# NMRK2 Nicotinamide riboside kinase 2 in Homo sapiens

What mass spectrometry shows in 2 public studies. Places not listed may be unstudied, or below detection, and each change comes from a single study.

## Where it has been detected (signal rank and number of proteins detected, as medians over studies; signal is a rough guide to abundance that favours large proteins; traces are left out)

- 2-cell embryo  no. 3800 of 6100 (1 study)

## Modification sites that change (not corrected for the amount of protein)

- S201 phosphorylation (Q9NPI5): human pluripotent stem cells differentiating into cerebral organoids; 1 day vs 0 min of differentiation: 1.9-fold lower (n=4)
- S201 phosphorylation (Q9NPI5): human pluripotent stem cells differentiating into cerebral organoids; 4 days vs 0 min of differentiation: 2.3-fold lower (n=4)
- S201 phosphorylation (Q9NPI5): human pluripotent stem cells differentiating into cerebral organoids; 8 days vs 0 min of differentiation: 2.6-fold lower (n=4)